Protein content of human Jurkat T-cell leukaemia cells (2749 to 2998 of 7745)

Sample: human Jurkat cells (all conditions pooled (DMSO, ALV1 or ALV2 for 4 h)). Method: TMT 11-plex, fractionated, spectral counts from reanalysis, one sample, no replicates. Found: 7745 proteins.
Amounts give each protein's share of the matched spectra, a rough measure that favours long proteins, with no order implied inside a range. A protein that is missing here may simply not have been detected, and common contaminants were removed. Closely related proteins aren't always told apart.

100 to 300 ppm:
Symbol	Accession
ADK	P55263
ALKBH5	Q6P6C2
ANKRD52	Q8NB46
ANKZF1	Q9H8Y5
APMAP	Q9HDC9
BRPF1	P55201
C2CD3	Q4AC94
CASP7	P55210
CC2D1B	Q5T0F9
CGGBP1	Q9UFW8
DDX55	Q8NHQ9
DENR	O43583
DIS3L	Q8TF46
GCLM	P48507
IRGQ	Q8WZA9
JAKMIP1	Q96N16
KDM6A	O15550
LIMS1	P48059
LIN54	Q6MZP7
LRCH3	Q96II8
MAD2L1	Q13257
MCRS1	Q96EZ8
MED13L	Q71F56
MIB1	Q86YT6
MTCH2	Q9Y6C9
MTMR6	Q9Y217
MTX2	O75431
NAA16	Q6N069
NDUFV2	P19404
NUP37	Q8NFH4
OAS2	P29728
ORC4	O43929
PDCD5	O14737
PFDN6	O15212
PI4KB	Q9UBF8
POLR1E	Q9GZS1
POLR2H	P52434
POLR3C	Q9BUI4
PTPN7	P35236
PXDN	Q92626
QKI	Q96PU8
RAB18	Q9NP72
RCL1	Q9Y2P8
SOS1	Q07889
SRSF5	Q13243
SUCLG1	P53597
SYAP1	Q96A49
TMEM43	Q9BTV4
TNIP1	Q15025
TRAPPC10	P48553
TRIT1	Q9H3H1
TSC1	Q92574
TUBGCP5	Q96RT8
TUBGCP6	Q96RT7
UBASH3B	Q8TF42
WAC	Q9BTA9
XIAP	P98170
YJU2	Q9BW85
ZNF451	Q9Y4E5
ZNF592	Q92610

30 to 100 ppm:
Gene	Accession
ACADS	P16219
ACTR10	Q9NZ32
AGK	Q53H12
AGO1	Q9UL18
ALAD	P13716
ALDH4A1	P30038
ALDH5A1	P51649
ANKRD27	Q96NW4
ANKS1A	Q92625
ANXA5	P08758
ARHGAP17	Q68EM7
ARID5B	Q14865
ARIH1	Q9Y4X5
ARPC1A	Q92747
ASPSCR1	Q9BZE9
ATF7	P17544
ATG3	Q9NT62
ATG4B	Q9Y4P1
ATP11C	Q8NB49
ATP2C1	P98194
BAP1	Q92560
BCAS3	Q9H6U6
CBX1	P83916
CBX8	Q9HC52
CCNB2	O95067
CCNK	O75909
CDC23	Q9UJX2
CEP43	O95684
CEP63	Q96MT8
CHEK2	O96017
CLPTM1	O96005
CLPTM1L	Q96KA5
CMPK1	P30085
CNOT6L	Q96LI5
COA7	Q96BR5
CPSF4	O95639
CPT2	P23786
DAAM1	Q9Y4D1
DCPS	Q96C86
DCXR	Q7Z4W1
DDT	P30046
DDX12P	Q92771
DDX31	Q9H8H2
DNAJC11	Q9NVH1
DUS2	Q9NX74
DYNLRB1	Q9NP97
EIF4ENIF1	Q9NRA8
ELF2	Q15723
EML2	O95834
ERCC2	P18074
EXOSC7	Q15024
FAF2	Q96CS3
FAM114A2	Q9NRY5
FAR1	Q8WVX9
FBXL18	Q96ME1
FNBP4	Q8N3X1
GABARAPL2	P60520
GLRX	P35754
GNPNAT1	Q96EK6
GPD1L	Q8N335
GSDMD	P57764
HCCS	P53701
HPF1	Q9NWY4
INPP5B	P32019
IST1	P53990
ITSN1	Q15811
KBTBD7	Q8WVZ9
KDM1B	Q8NB78
KDM2B	Q8NHM5
KMT2B	Q9UMN6
LIN9	Q5TKA1
LRCH4	O75427
LRSAM1	Q6UWE0
LSM14A	Q8ND56
LSM8	O95777
METTL2B	Q6P1Q9
MFN2	O95140
MIS18A	Q9NYP9
MLKL	Q8NB16
MMS22L	Q6ZRQ5
MOCS3	O95396
MRPS18B	Q9Y676
MRTFB	Q9ULH7
MTF2	Q9Y483
MYBL2	P10244
N4BP1	O75113
NAGK	Q9UJ70
NARF	Q9UHQ1
NECAP2	Q9NVZ3
NELFCD	Q8IXH7
NFATC3	Q12968
NIFK	Q9BYG3
NIPSNAP1	Q9BPW8
NOP9	Q86U38
NOSIP	Q9Y314
NOTCH2	Q04721
NR2C2	P49116
NTPCR	Q9BSD7
NUTF2	P61970
ODF2	Q5BJF6
ORC2	Q13416
ORC3	Q9UBD5
P3H1	Q32P28
PACSIN3	Q9UKS6
PFDN1	O60925
PFDN2	Q9UHV9
PGP	A6NDG6
PHF8	Q9UPP1
PITPNA	Q00169
PLEKHA2	Q9HB19
PLEKHG4	Q58EX7
POFUT1	Q9H488
POLA2	Q14181
POLB	P06746
POLR1G	O15446
POLR2G	P62487
PPIF	P30405
PPIG	Q13427
PPIL3	Q9H2H8
PRDX4	Q13162
PRMT7	Q9NVM4
PRMT9	Q6P2P2
PRORP	O15091
PRPF38A	Q8NAV1
PRRC1	Q96M27
PSMD9	O00233
PTER	Q96BW5
QRICH1	Q2TAL8
QRSL1	Q9H0R6
RAB5A	P20339
RAD54L	Q92698
RAF1	P04049
RBBP8	Q99708
RIOX1	Q9H6W3
RNASEH2C	Q8TDP1
RPAP2	Q8IXW5
RPL31	P62899
RPS29	P62273
RUFY3	Q7L099
SASS6	Q6UVJ0
SCAPER	Q9BY12
SENP5	Q96HI0
SERPINH1	P50454
SH2D1A	O60880
SHPRH	Q149N8
SLAIN2	Q9P270
SLC27A4	Q6P1M0
SMC1B	Q8NDV3
SMCR8	Q8TEV9
SNAP23	O00161
SNRPD1	P62314
SORT1	Q99523
SP110	Q9HB58
SPDL1	Q96EA4
SPECC1L	Q69YQ0
SRFBP1	Q8NEF9
STAT2	P52630
STRIP1	Q5VSL9
SUMF2	Q8NBJ7
TAOK1	Q7L7X3
TARS2	Q9BW92
TCF25	Q9BQ70
TECR	Q9NZ01
TMED4	Q7Z7H5
TOE1	Q96GM8
TPMT	P51580
TRIM32	Q13049
TRMT6	Q9UJA5
TSFM	P43897
TXNDC12	O95881
TXNDC17	Q9BRA2
TXNL4A	P83876
UBA5	Q9GZZ9
UBE2L3	P68036
UCK2	Q9BZX2
UNC13B	O14795
URGCP	Q8TCY9
UROD	P06132
VAC14	Q08AM6
VAPB	O95292
VIPAS39	Q9H9C1
WDFY1	Q8IWB7
WDR18	Q9BV38
XPO6	Q96QU8
ZBTB21	Q9ULJ3
ZFYVE1	Q9HBF4
ZGPAT	Q8N5A5
ZHX3	Q9H4I2
ZYX	Q15942
ZZZ3	Q8IYH5